## Gallus gallus MYH1B Myosin-1B

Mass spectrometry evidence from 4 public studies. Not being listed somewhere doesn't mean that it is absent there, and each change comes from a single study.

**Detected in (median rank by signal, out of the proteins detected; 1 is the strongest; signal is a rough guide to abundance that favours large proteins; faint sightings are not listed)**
- breast muscle  no. 44 of 400 (1 study)
- skeletal muscle  no. 340 of 1000 (1 study)
- DT40 cells  no. 2300 of 6100 (1 study)
- brain  no. 2700 of 6300 (1 study)